## ACTG1 Actin, cytoplasmic 2, Bos taurus [P63258]

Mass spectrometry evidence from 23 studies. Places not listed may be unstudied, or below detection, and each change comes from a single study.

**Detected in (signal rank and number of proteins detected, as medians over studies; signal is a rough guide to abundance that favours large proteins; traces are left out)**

- anterior pituitary | rank 3 of 3800 (1 study)
- milk somatic cells | rank 2 of 1500 (1 study)
- corpus luteum | rank 4 of 1700 (1 study)
- granulosa cells | rank 7 of 4100 (1 study)
- skeletal muscle | rank 2 of 220 (1 study)
- submandibular gland | rank 10 of 3100 (1 study)
- blastocyst | rank 12 of 2200 (2 studies, 4 to 21)
- oocytes | rank 8 of 700 (2 studies, 5 to 10)
- vitreous humor | rank 14 of 1200 (1 study)
- liver | rank 50 of 720 (1 study)
- rumen wall | rank 74 of 560 (1 study)
- sperm | rank 140 of 1600 (2 studies, 120 to 160)
- sour cream (microbial community with Bos taurus) | rank 73 of 400 (1 study)
- milk | rank 52 of 160 (1 study)
- cottage cheese (microbial community with Bos taurus) | rank 110 of 700 (1 study)
- endometrial epithelial cells | rank 190 of 1700 (1 study)
- embryo | rank 240 of 1700 (1 study)
- yogurt (microbial community with Bos taurus) | rank 150 of 580 (1 study)
- 4-6 cell embryo | rank 310 of 1600 (1 study)
- 8-12 cell embryo | rank 360 of 1600 (1 study)
- cerebral cortex | rank 550 of 1200 (1 study)

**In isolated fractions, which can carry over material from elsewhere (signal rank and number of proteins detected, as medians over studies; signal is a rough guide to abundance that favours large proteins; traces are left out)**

- uterine fluid, extracellular vesicles | rank 4 of 2100 (1 study)
- lens cortex, insoluble fraction | rank 7 of 1200 (1 study)
- vitreous humor, extracellular vesicles | rank 10 of 970 (1 study)
- lens cortex, soluble fraction | rank 13 of 710 (1 study)
- seminal plasma, extracellular vesicles | rank 23 of 1800 (1 study)
- retinal rod outer segment discs, soluble fraction | rank 13 of 140 (1 study)
- retinal rod outer segment discs, membranes | rank 34 of 380 (1 study)
- milk, extracellular vesicles | rank 46 of 490 (1 study)

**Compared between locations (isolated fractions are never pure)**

- insoluble fraction of lens cortex fiber cells from bovine lenses | outer cortex region 1 vs outer cortex region 2 | 1.6-fold lower (n=4)